Title: Chlorocebus sabaeus L2HGDH – L-2-hydroxyglutarate dehydrogenase [A0A0D9RRN4]

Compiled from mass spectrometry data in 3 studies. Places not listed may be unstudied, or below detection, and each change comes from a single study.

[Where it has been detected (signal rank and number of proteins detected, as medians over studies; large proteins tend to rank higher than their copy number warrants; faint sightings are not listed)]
Vero E6 cells (Chlorocebus sabaeus with Severe acute respiratory syndrome coronavirus 2)	#2100 of 4300 (2 studies, 1800 to 2400)
Vero E6 cells	#2300 of 4000 (1 study)
COS-7 cells	#3400 of 7900 (1 study)